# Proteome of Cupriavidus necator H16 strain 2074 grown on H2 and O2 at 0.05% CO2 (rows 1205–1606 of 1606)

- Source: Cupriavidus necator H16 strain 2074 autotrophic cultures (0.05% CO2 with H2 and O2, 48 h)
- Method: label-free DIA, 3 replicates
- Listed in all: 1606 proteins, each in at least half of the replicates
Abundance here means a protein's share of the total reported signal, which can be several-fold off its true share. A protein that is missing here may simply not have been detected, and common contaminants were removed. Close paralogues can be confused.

gene	description	share (ppm)	seen_in
vacJ	Surface lipoprotein, VacJ-like	38	3/3
H16_B1240	Dehydrogenase with different specificities	38	3/3
H16_B2499	Penicillin G acylase	37	3/3
fdhE	Protein FdhE homolog	37	3/3
H16_A1974	Acetyl/propionyl-CoA carboxylase, alpha subunit	37	3/3
iscU	Iron-sulfur cluster assembly scaffold protein IscU	37	3/3
H16_A3682	Putative methyltransferase	37	3/3
ispE	4-diphosphocytidyl-2-C-methyl-D-erythritol kinase	37	3/3
rhlE1	ATP-dependent RNA helicase RhlE	36	3/3
sseA	Sulfurtransferase	36	3/3
ftsK	DNA segregation ATPase ftsk/spoIIIE proteins	36	3/3
queA	S-adenosylmethionine:tRNA ribosyltransferase-isomerase	36	2/3
ccoN	Cytochrome-c oxidase	36	2/3
ttg2C	ABC-type transporter, periplasmic component involved in toluene tolerance	36	3/3
H16_A1126	TIGR02099 family protein	36	3/3
nuoH	NADH-quinone oxidoreductase subunit H	36	3/3
H16_B0166	Potassium channel protein	36	3/3
sspB	Stringent starvation protein B	36	3/3
metN	Methionine import ATP-binding protein MetN	36	3/3
H16_B0002	Cold-shock protein, DNA-binding	36	2/3
gpsA	Glycerol-3-phosphate dehydrogenase [NAD(P)+]	35	3/3
dsbD	Thiol:disulfide interchange protein DsbD	35	3/3
folK	2-amino-4-hydroxy-6-hydroxymethyldihydropteridine pyrophosphokinase	35	3/3
H16_A2504	Transcriptional regulator, DeoR-family	35	3/3
H16_A0125	Allophanate hydrolase subunit 2	35	3/3
lpxK	Tetraacyldisaccharide 4'-kinase	35	3/3
bioF	8-amino-7-oxononanoate synthase	35	2/3
hoxM	Hydrogenase expression/formation protein HoxM	35	3/3
H16_A1649	3-Demethylubiquinone-9 3-methyltransferase	35	3/3
H16_A1183	Predicted proteasome-type protease	35	2/3
napA	Periplasmic nitrate reductase	35	3/3
H16_A1624	Molecular chaperone	34	3/3
H16_B0844	Probable extra-cytoplasmic solute receptor	34	3/3
hrpA	ATP-dependent helicase	34	3/3
acrA6	Cation/multidrug efflux system, mebrane-fusion component	34	3/3
abmB	Putative beta-hydroxyacyl-CoA dehydrogenase	34	3/3
ntrY	Histidine kinase	34	3/3
H16_A3285	Probable extra-cytoplasmic solute receptor	34	3/3
H16_A1397	ABC-type transporter, ATPase component	34	3/3
surE	5'-nucleotidase SurE	33	3/3
H16_A2643	Spermidine synthase	33	3/3
H16_A0447	SCP2 domain-containing protein	33	3/3
phnB2	3-dmu-9_3-mt domain-containing protein	33	3/3
livF2	ABC-type transporter, ATPase component: HAAT family	33	3/3
cysK4	Cysteine synthase	33	3/3
H16_B0572	Glucose/sorbosone dehydrogenase	33	3/3
H16_A2663	Glutathione S-transferase	33	3/3
H16_A0507	Nucleoside-diphosphate-sugar pyrophosphorylase	32	3/3
H16_A3661	ABC-type transporter, ATPase component: HAAT family	32	2/3
acrB10	Cation/multidrug efflux pump	32	3/3
H16_A0564	Transcriptional regulator, LuxR-family	32	3/3
H16_B1406	Predicted nucleoside-diphosphate-sugar epimerase	32	2/3
frcA	ABC-type transporter, ATPase component: CUT2 family, fructose specific	32	3/3
cJ	Single-stranded-DNA-specific exonuclease RecJ	32	3/3
aroL	Shikimate kinase	32	2/3
H16_B0960	Iron-sulfur cluster carrier protein	32	3/3
hldC	D-glycero-beta-D-manno-heptose 1-phosphate adenylyltransferase	32	3/3
H16_B2197	Response regulator, OmpR-family	32	3/3
H16_A1520	ABC-type transporter, periplasmic component: HAAT family	32	3/3
bkdA1	Pyruvate dehydrogenase E1 component subunit alpha	32	3/3
H16_A3133	Predicted N6-adenine-specific DNA methylase	31	3/3
corA2	Magnesium transport protein CorA	31	3/3
H16_A1531	Short chain dehydrogenase	31	2/3
H16_A2760	Predicted redox protein, regulator of disulfide-bond formation	31	3/3
glk	Glucokinase	31	3/3
H16_A3421	ABC-type transporter, ATPase component, LOSE family	31	3/3
rseP	Zinc metalloprotease	31	3/3
fmt	Methionyl-tRNA formyltransferase	31	2/3
H16_A0144	Probable extra-cytoplasmic solute receptor	30	3/3
H16_B2205	Cold shock protein, DNA-binding	30	3/3
rimM	Ribosome maturation factor RimM	30	3/3
H16_A2602	ABC-type transporter, ATPase component: LOSE family	30	3/3
H16_A3383	DUF2846 domain-containing protein	30	3/3
caa	Periplasmic alpha-carbonic anhydrase	30	3/3
H16_A0563	Probable extra-cytoplasmic solute receptor	30	3/3
H16_B0792	TRAP-type transporter, large permease component	30	2/3
spoT2	GTP pyrophosphokinase	30	3/3
H16_B1449	Predicted acyl-CoA transferase/carnitine dehydratase	29	3/3
H16_A0153	Response regulator, NarL-family	29	3/3
H16_B1640	Glycosyltransferase involved in cell wall biogenesis	29	2/3
holB	DNA polymerase III delta prime subunit	29	3/3
H16_A3348	Dihydrodipicolinate reductase	29	3/3
tdcB	Threonine deaminase	29	3/3
nhoA	Arylamine N-acetyltransferase	29	3/3
H16_A1131	DNA repair protein RecN	29	3/3
hoxO	Hydrogenase expression/formation protein HoxO	29	3/3
H16_A1268	Predicted aminoglycoside phosphotransferase	29	3/3
H16_B0066	Probable extra-cytoplasmic solute receptor	29	3/3
H16_A2510	Uncharacterized protein	28	3/3
pilH	Type IV pilus response regulator PilH	28	2/3
H16_B2305	Predicted periplasmic or secreted lipoprotein	28	3/3
H16_B0332	NADPH:quinone reductase or related Zn-dependent oxidoreductase	28	2/3
H16_B0520	Conserved hypothetical membrane protein	28	3/3
H16_A0943	ABC-type transporter, ATPase component: QAT family	28	3/3
pilU	Type IV pilus twitching motility protein PilU	28	3/3
arsC2	Arsenate reductase	28	2/3
glpK	Glycerol kinase	27	3/3
H16_A3181	DUF2147 domain-containing protein	27	3/3
H16_B2172	Radical SAM core domain-containing protein	27	2/3
alr	Alanine racemase	27	3/3
tatA	Sec-independent protein translocase protein TatA	27	3/3
hutU1	Urocanate hydratase	27	3/3
nrdB	Ribonucleoside-diphosphate reductase subunit beta	27	3/3
glcD3	Glycolate oxidase subunit GlcD	27	2/3
bolA	Predicted transcriptional regulator, BolA superfamily	27	2/3
thiL	Thiamine-monophosphate kinase	27	3/3
H16_A3634	Esterase/lipase	27	3/3
H16_A1154	DRBM domain-containing protein	27	3/3
frnE	Predicted dithiol-disulfide isomerase	27	3/3
H16_A0681	ABC_trans_aux domain-containing protein	27	3/3
lolD	Lipoprotein-releasing system ATP-binding protein LolD	27	3/3
radA	DNA repair protein RadA	26	3/3
H16_B0675	Acyl-CoA dehydrogenase,short-chain specific	26	3/3
H16_A2556	DUF4845 domain-containing protein	26	3/3
H16_A0072	2-Keto-4-pentenoate hydratase/2-oxohepta-3-ene-1,7-dioic acid hydratase	26	3/3
H16_A3567	Conserved hypothetical secreted protein	26	3/3
H16_A3182	Outer membrane receptor, TonB dependent	26	3/3
H16_B1269	Cupin_2 domain-containing protein	26	3/3
ivd2	Isovaleryl-CoA dehydrogenase	26	3/3
H16_A2980	Probable extra-cytoplasmic solute receptor	26	3/3
H16_A0301	Predicted hydrolase of the alpha/beta superfamily	26	3/3
H16_A0430	Trehalose-6-phosphate synthase	25	3/3
H16_B0167	Transcriptional regulator, IclR-family	25	3/3
phhB	Putative pterin-4-alpha-carbinolamine dehydratase	25	3/3
H16_A1530	Acyl-CoA dehydrogenase	25	3/3
H16_A1103	Glutathione S-transferase	25	3/3
cobT	Nicotinate-nucleotide--dimethylbenzimidazole phosphoribosyltransferase	25	3/3
H16_A2310	Putative transcriptional regulator (Ypuh-like)	25	3/3
H16_A1201	Putative translation factor (SUA5)	25	3/3
norB	Nitric oxide reductase qNor type	25	3/3
H16_A0407	Hypothetical membrane associated protein	25	2/3
H16_A0065	Glutathione peroxidase	25	2/3
hrcA	Heat-inducible transcription repressor HrcA	25	3/3
H16_A1573	Mg-dependent DNase	25	3/3
H16_B2356	Predicted periplasmic or secreted lipoprotein	25	3/3
H16_A3229	HTH OST-type domain-containing protein	24	2/3
H16_A1572	Sortase or related acyltransferase	24	3/3
soxA	SoxAX cytochrome complex subunit A	24	3/3
metXS	Homoserine O-succinyltransferase	24	3/3
lipA	Lipoyl synthase	24	3/3
guaD	Guanine deaminase	24	3/3
H16_B1647	Response regulator, OmpR-family	24	3/3
bkdA2	2-Oxoisovalerate dehydrogenase E1 component,beta subunit	24	3/3
H16_B2250	Glycosyl hydrolase	24	3/3
H16_A0771	ABC-type transporter, periplasmic component: PAAT family	24	2/3
rpoS	RNA polymerase sigma factor RpoS	24	3/3
H16_A2129	UPF0173 metal-dependent hydrolase H16_A2129	24	3/3
H16_A2103	Transcriptional regulator, GlvR-family	23	3/3
H16_A0281	Diadenosine tetraphosphate (Ap4A) hydrolase	23	3/3
H16_A1130	Lipoprotein	23	3/3
H16_A0810	Enoyl-CoA hydratase/carnithine racemase	23	3/3
H16_A0251	Predicted nucleoside-diphosphate-sugar epimerase	23	2/3
H16_A3237	Response regulator containing sigma54 activator and Fis-type DNA-binding domains	23	3/3
ugpQ	Glycerophosphoryl diester phosphodiesterase	23	3/3
H16_A3054	Cold shock protein, DNA-binding	23	3/3
H16_B2555	Acyl-CoA dehydrogenase, short-chain specific	23	3/3
pth	Peptidyl-tRNA hydrolase	23	3/3
H16_A0226	PPK2 domain-containing protein	23	2/3
sB	SB-like family cytochrome c maturation protein	23	2/3
hemH	Ferrochelatase	23	3/3
H16_A2268	Uncharacterized conserved protein	23	3/3
H16_A2974	Cell division protein ZapA	22	2/3
H16_A3248	Hypothetical periplasmic protein	22	3/3
H16_A1373	Histidine kinase	22	2/3
H16_A2768	Predicted membrane-bound protease subunit	22	3/3
rpmI	Large ribosomal subunit protein bL35	22	2/3
H16_B0449	NADP-specific glutamate dehydrogenase	22	2/3
lptE	LPS-assembly lipoprotein LptE	22	2/3
H16_B0584	Conserved hypothetical periplasmic protein	21	3/3
PHG164	Serine protease	21	3/3
H16_A0702	ArsR family transcriptional regulator	21	2/3
asdA	Aminotransferase	21	3/3
H16_B2170	Predicted Fe-S oxidoreductase	21	2/3
H16_A1168	Dehydrogenase, related to short-chain alcohol dehydrogenases	21	3/3
rad3	Putative ATP-dependent helicase	21	2/3
spoVR	Uncharacterized conserved protein	21	2/3
mltA	Peptidoglycan lytic exotransglycosylase	21	3/3
gloB3	Hydroxyacylglutathione hydrolase	21	3/3
cysE	Serine O-acetyltransferase	21	3/3
H16_A2955	Gramicidin S biosynthesis grsT protein	20	2/3
acaD	Acyl-CoA dehydrogenase	20	3/3
rpmC	Large ribosomal subunit protein uL29	20	3/3
pgl	6-phosphogluconolactonase	20	2/3
H16_A3720	Putative component of transporter, tripartite tricarboxylate transport (TTT) family	20	3/3
H16_B2035	Alpha/beta hydrolase	20	2/3
erpA	Putative iron-sulfur cluster insertion protein ErpA	20	3/3
H16_A2092	Lysophospholipase, contains weak SAM-dependent methyltransferase domain	20	3/3
H16_B1152	Mannose-6-phosphate isomerase	20	2/3
H16_B2001	Probable extra-cytoplasmic solute receptor	20	3/3
H16_A0380	ATP-dependent protease	20	3/3
H16_A3093	Acetyltransferase	20	2/3
H16_B0069	Acetyltransferase	20	2/3
H16_B0141	Coenzyme F420-dependent N5,N10-methylene tetrahydromethanopterin reductase	20	2/3
btuR	Corrinoid adenosyltransferase	20	3/3
H16_A1691	Predicted oxidoreductas (Related to aryl-alcoholdehydrogenases)	19	3/3
H16_A0883	Uncharacterized protein	19	2/3
H16_B0976	Activator of osmoprotectant transporter	19	3/3
paaC1	Phenylacetic acid degradation protein C	19	3/3
H16_A2822	DUF3318 domain-containing protein	19	3/3
exbD2	Biopolymer transport protein	19	3/3
fruA	Phosphotransferase system, fructose-specific component IIA	19	2/3
H16_A1713	Acetyl-CoA acetyltransferase	19	2/3
H16_B1642	dTDP-glucose 4-6-dehydratase	19	2/3
H16_A1888	Short chain dehydrogenase	19	2/3
lpxC	UDP-3-O-acyl-N-acetylglucosamine deacetylase	19	3/3
bioC	Malonyl-[acyl-carrier protein] O-methyltransferase	19	3/3
H16_A2322	ATPase	19	2/3
H16_A2897	Glycosyltransferase	19	2/3
cmk	Cytidylate kinase	19	2/3
H16_A2764	Ribulose-5-phosphate 4-epimerase or related epimerase/aldolase	18	2/3
H16_A1299	Transcriptional regulator, IclR-family	18	3/3
H16_B1142	NADH:flavin oxidoreductase / NADH oxidase family	18	3/3
H16_A0842	Transcriptional regulator, TetR/AcrR-family	18	3/3
H16_A2094	DUF2817 domain-containing protein	18	2/3
H16_B1973	Probable extra-cytoplasmic solute receptor	18	2/3
H16_A1018	Transcriptional regulator, LysR-family	18	2/3
copP2	Putative copper uptake P-type ATPase	18	3/3
H16_A0413	Transcriptional regulator, GlvR-family	18	2/3
copR	Response regulator of copper response,OmpR-family	18	3/3
rsuA2	Pseudouridine synthase	18	3/3
H16_A2336	Rhodanese-related sulfurtransferase	18	3/3
H16_A0145	Transcriptional regulator, IclR-family	18	2/3
kup1	Probable potassium transport system protein Kup 1	18	3/3
H16_B2034	Uncharacterized protein	18	3/3
H16_A1065	NTP pyrophosphohydrolase	18	2/3
plsX	Phosphate acyltransferase	18	2/3
H16_A1417	ABC-type transporter, ATPase component: HAAT family	17	3/3
H16_B1211	Amino acid aldolase or racemase	17	3/3
H16_A2782	Predicted flavin-nucleotide-binding protein related to pyridoxine 5'-phosphate oxidase	17	2/3
H16_B0820	NAD dependent epimerase/dehydratase	17	2/3
H16_A3149	Ribosomal RNA small subunit methyltransferase E	17	3/3
ribA	GTP cyclohydrolase-2	17	3/3
H16_A0366	Methyltransferase	17	3/3
H16_B0194	BOF domain-containing protein	17	2/3
coxN	Cytochrome c oxidase subunit 1	17	2/3
gspG	Type II secretion system core protein G	17	3/3
H16_A0058	DUF72 domain-containing protein	17	3/3
cyoA1	Ubiquinol oxidase subunit 2	17	3/3
H16_A3032	Peptidyl-prolyl cis-trans isomerase	17	3/3
H16_A0855	Transcriptional regulator, TetR/AcrR-family	17	2/3
H16_A0193	Putative GTPase (G3E family)	17	3/3
H16_A1994	DUF883 domain-containing protein	17	3/3
H16_B1236	Acyl-CoA hydrolase	17	2/3
ntrB	Histidine kinase	16	2/3
gatA3	Glutamyl/Aspartyl-tRNA(Gln/Asp) amidotransferasesubunit A	16	2/3
cdo	Cysteine dioxygenase type I	16	2/3
H16_A1390	Fe-S oxidoreductase	16	3/3
mccF	Putative muramoyl-tetrapeptide carboxypeptidase,homologs of microcin C7 resistance protein MccF	16	3/3
holA	DNA polymerase III subunit delta	16	2/3
H16_B2340	BON domain-containing protein	16	2/3
H16_A2979	Enoyl-CoA hydratase/isomerase	16	3/3
H16_A3151	Barstar domain-containing protein	16	3/3
soxY	Sulfur oxidation protein (SoxY)	16	2/3
mutL	DNA mismatch repair protein MutL	16	3/3
H16_B2514	Glutathione S-transferase	16	2/3
H16_A3102	Glutathione peroxidase	16	2/3
H16_B1000	Methanethiol oxidase	16	2/3
sbm1	Fused isobutyryl-CoA mutase	15	3/3
H16_A0809	Deacetylase, histone deacetylase family	15	3/3
H16_B1184	Siderophore-interacting protein	15	3/3
phhA	Phenylalanine-4-hydroxylase	15	3/3
H16_A3005	Putative aylformamidase	15	2/3
H16_A0882	Transposase	15	3/3
cR	Multifunctional fusion protein	15	2/3
H16_A1024	DUF924 domain-containing protein	15	2/3
phaR	Transcriptional regulator of phasin expression	15	2/3
H16_A0204	Copper chaperone PCu(A)C	15	3/3
mcd	Malonyl-CoA decarboxylase Malonyl-CoA decarboxylase	15	2/3
H16_A0243	Hydroxymethylpyrimidine/phosphomethylpyrimidine kinase	15	2/3
H16_B0222	Transcriptional regulator	15	2/3
H16_B1936	Transcriptional regulator, LysR-family	14	2/3
H16_B1718	Transcriptional regulator, GntR-family	14	2/3
phoD	Phosphodiesterase/alkaline phosphatase D	14	2/3
H16_A2104	ABC-type transporter, duplicated ATPase domains:Drug RA1 family	14	3/3
exbB1	Biopolymer transport protein	14	2/3
H16_A2219	Transcriptional regulator, LysR-family	14	2/3
xdhB1	Xanthine dehydrogenase, subunit B	14	3/3
H16_A3148	VOC domain-containing protein	14	2/3
H16_A0210	Transcriptional regulator, TetR/AcrR-family	14	2/3
H16_A2794	Acyl-CoA synthetase (AMP-forming)/AMP-acid ligase II	14	2/3
H16_A3174	Znf/thioredoxin_put domain-containing protein	14	2/3
prpB	2-methylisocitrate lyase	14	2/3
PHG110	Peptidase_S8 domain-containing protein	14	2/3
H16_A0505	Uncharacterized protein	14	2/3
corB	Putative Mg2+ and Co2+ transporter	13	2/3
smpB	SsrA-binding protein	13	2/3
acrC8	Cation/multidrug efflux system outer membrane porin	13	2/3
H16_A0337	Probable extra-cytoplasmic solute receptor	13	2/3
H16_A3526	Transcriptional regulator, TetR/AcrR-family	13	2/3
H16_A3550	CENP-V/GFA domain-containing protein	13	3/3
coxE2	Protein containing von Willebrand factor type A(VWA) domain	13	2/3
sco1	Cytochrome oxidase assembly protein, Sco1/SenC family	13	2/3
H16_A1187	DUF1330 domain-containing protein	13	2/3
glnD	Bifunctional uridylyltransferase/uridylyl-removing enzyme	13	3/3
H16_B2470	Putative alcohol dehydrogenase class III	13	2/3
H16_B1105	Putative peptidase, M20A subfamily	13	2/3
pmsR	Peptide methionine sulfoxide reductase MsrB	12	3/3
hemF	Oxygen-dependent coproporphyrinogen-III oxidase	12	2/3
rsmA	Ribosomal RNA small subunit methyltransferase A	12	2/3
H16_B1763	2-Nitropropane dioxygenase	12	2/3
H16_A1690	Transcriptional regulator, LysR-family	12	2/3
H16_A2365	DUF4115 domain-containing protein	12	3/3
H16_B0686	Transcriptional regulator, LysR-family	12	2/3
H16_B2176	Predicted transmembrane exporter protein	12	3/3
H16_B2433	Type VI secretion system contractile sheath large subunit	12	3/3
H16_A1601	Haloacid dehalogenase-like hydrolase	12	3/3
H16_A3624	General stress protein 17O	12	2/3
H16_A3001	Transcriptional regulator, LysR-family	12	3/3
folA2	Dihydrofolate reductase	12	3/3
H16_A1400	Predicted oxidoreductase, aldo/keto reductase family	12	3/3
H16_B1069	Uncharacterized protein	12	2/3
gntK	Gluconokinase	12	2/3
H16_A1582	DNA segregation ATPase FtsK/SpoIIIE related protein	11	2/3
H16_A1101	Enoyl-CoA hydratase/carnithine racemase	11	3/3
H16_B2579	Cold shock protein, DNA-binding	11	3/3
H16_A0223	Exodeoxyribonuclease III	11	3/3
pilL2	Histidine kinase	11	2/3
H16_B1091	UPF0502 protein H16_B1091	11	3/3
H16_A2121	DUF1857 family protein	11	2/3
H16_B2304	Hypothetical lipoprotein	11	3/3
H16_B2468	DUF6630 domain-containing protein	11	2/3
H16_B2128	FOG: PAS/PAC domain	11	2/3
mutM	Formamidopyrimidine-DNA glycosylase	11	2/3
H16_A2597	Probable extra-cytoplasmic solute receptor	11	2/3
ubiE2	Ubiquinone/menaquinone biosynthesis methyltransferase	10	2/3
H16_A3020	ABC-type transporter, ATPase component: NitT family	10	2/3
H16_A0384	Phosphotransferase system mannitol/fructose-specific IIA domain protein (Ntr-type)	10	2/3
hemC	Porphobilinogen deaminase	10	2/3
H16_A2644	Tetratricopeptide repeat protein	10	2/3
H16_B1086	Response regulator, NarL-family	10	2/3
gloB2	Hydroxyacylglutathione hydrolase	9.9	2/3
H16_A2715	Transcriptional regulator, LysR-family	9.9	2/3
copD	Copper resistance protein D, transmembrane component	9.8	2/3
ispA	Geranylgeranyl pyrophosphate synthase	9.8	3/3
yaeQ	YaeQ-like protein	9.8	2/3
H16_A1973	Acetyl/propionyl-CoA carboxylase,carboxyltransferase subunit	9.6	2/3
ttg2	ABC-type transporter involved in resistance to organic solvents	9.5	2/3
tsaD	tRNA N6-adenosine threonylcarbamoyltransferase	9.4	2/3
H16_A3358	Carbohydrate-binding family V/XII	9.4	2/3
H16_B0140	Transcriptional regulator, IclR-family	9.2	3/3
H16_A1360	Probable extra-cytoplasmic solute receptor	9.2	2/3
H16_B2203	Tetratricopeptide repeat protein	9.1	2/3
H16_A2331	Hydrolase (HAD superfamily)	9.1	2/3
nadK	NAD kinase	9.1	2/3
H16_A2956	Translocation and assembly module subunit TamA	8.9	2/3
H16_A2710	Peptidase, M48 family	8.8	2/3
H16_A3311	Enoyl-CoA hydratase	8.7	2/3
dut	Deoxyuridine 5'-triphosphate nucleotidohydrolase	8.7	3/3
H16_A0902	Glycosyltransferase involved in cell wall biogenesis	8.5	2/3
H16_B2249	MoaD/ThiS family protein	8.4	2/3
grcC	Trans-hexaprenyltranstransferase	8.4	3/3
H16_A3530	Transcriptional regulator, AsnC-family	8.2	3/3
H16_A0057	DUF4382 domain-containing protein	8.2	2/3
H16_A1926	DUF1993 domain-containing protein	8.1	2/3
acrA3	Cation/multidrug efflux system, mebrane-fusion component	8.1	2/3
moaC	Cyclic pyranopterin monophosphate synthase	8	2/3
tgt	Queuine tRNA-ribosyltransferase	7.9	2/3
H16_A1418	ABC-type transporter, ATPase component: HAAT family	7.9	2/3
codA	Cytosine deaminase	7.9	2/3
ldhA	Dehydrogenase related to lactate dehydrogenases	7.8	2/3
H16_B0054	Transcriptional regulator, GntR-family	7.6	2/3
ntrC	DNA-binding transcriptional regulator NtrC	7.5	2/3
pldB	Lysophospholipase	7.5	3/3
H16_A2792	Gamma-glutamylcyclotransferase	7.5	2/3
H16_B0108	Predicted signal transduction protein containinga membrane domain, an EAL and a GGDEF domain	7.5	2/3
ansB	L-Asparaginase	7.5	2/3
H16_A0132	ABC-type transporter, periplasmic component	7.5	2/3
gltS2	Histidine kinase	7.4	2/3
cysH	Adenosine 5'-phosphosulfate reductase	7.3	2/3
H16_B2042	Uncharacterized protein	7.1	2/3
pyc	Pyruvate carboxylase	7.1	2/3
ruvB	Holliday junction branch migration complex subunit RuvB	7	2/3
H16_A2833	Predicted thioesterase	7	2/3
gltR2	Response regulator of C4-dicarboxylate transportsystem	6.9	2/3
folC	Dihydrofolate synthase/folylpolyglutamate synthase	6.8	2/3
ubiK	Ubiquinone biosynthesis accessory factor UbiK	6.8	2/3
H16_A0308	Lipoprotein	6.6	2/3
H16_B1008	Alkylphosphonate uptake	6.5	3/3
H16_A1500	Acyl-CoA thioesterase	6.3	2/3
eda	2-dehydro-3-deoxy-phosphogluconate aldolase	6.2	2/3
H16_B1968	BLUF domain-containing protein	6.2	3/3
mcp	Methyl-accepting chemotaxis transducer	6	2/3
pqiB	Paraquat-inducible protein B	5.8	2/3
tolQ	Biopolymer transport channel protein	5.8	2/3
H16_A2739	Dienelactone hydrolase or related enzyme	5.8	2/3
ubiX1	Flavin prenyltransferase UbiX	5.6	2/3
glcD2	Glycolate oxidase subunit GlcD	5.5	2/3
H16_A2574	Predicted methyltransferase	5.5	2/3
H16_A1501	ABC-type transporter, ATPase component: LPT family	5.5	2/3
H16_A0449	Thiopurine S-methyltransferase (TPMT)	5.4	2/3
soxX	Sulfur oxidation protein (SoxX)	5.3	2/3
H16_A0884	Non-specific serine/threonine protein kinase	5.2	2/3
H16_A1180	Circularly permuted type 2 ATP-grasp protein	4.9	2/3
H16_A1292	ATP-dependent transcriptional regulator,MalT-family	4.8	2/3
H16_B0931	DUF1579 domain-containing protein	4.8	2/3
otnI	2-oxo-tetronate isomerase	4.8	2/3
H16_A3653	ABC-type transporter, ATPase and permease components	4.5	2/3
H16_A3186	Aldehyde reductase, related to diketogulonate reductase	4.4	2/3
kfrA1	Putative KfrA protein	4.3	2/3
H16_A3191	Probable extra-cytoplasmic solute receptor	3.8	2/3
H16_B0316	Uncharacterized protein	3.3	2/3
H16_A2154	Transcriptional regulator, IclR-family	2.8	2/3